# Danio rerio High mobility group protein B2 (hmgb2a)

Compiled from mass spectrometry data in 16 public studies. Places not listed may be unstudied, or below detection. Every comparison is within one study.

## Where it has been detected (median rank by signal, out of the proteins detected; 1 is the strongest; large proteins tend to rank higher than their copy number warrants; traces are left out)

* endothelial cells; no. 91 of 2000 (1 study)
* larva; no. 190 of 3700 (2 studies, 170 to 210)
* larval trunk; no. 280 of 5700 (1 study)
* atrium; no. 300 of 5300 (1 study)
* liver; no. 280 of 3000 (2 studies, 200 to 350)
* ventricle; no. 370 of 5000 (1 study)
* gut; no. 140 of 480 (1 study)
* eye; no. 300 of 1700 (2 studies, 250 to 360)
* sperm; no. 550 of 4700 (1 study)
* heart; no. 290 of 1200 (1 study)
* testis; no. 280 of 1100 (1 study)
* PAC2 cells; no. 740 of 6400 (1 study)
* gastrointestinal tract; no. 480 of 1700 (1 study)
* tectum and habenula; no. 420 of 720 (1 study)

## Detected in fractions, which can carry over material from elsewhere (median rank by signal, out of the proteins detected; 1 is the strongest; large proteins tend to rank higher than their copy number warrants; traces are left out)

* skeletal muscle, mitochondria; no. 140 of 1100 (1 study)

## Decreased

* whole eyes of adult zebrafish; bbs1 knockout vs wild type: 1.8x (n=4)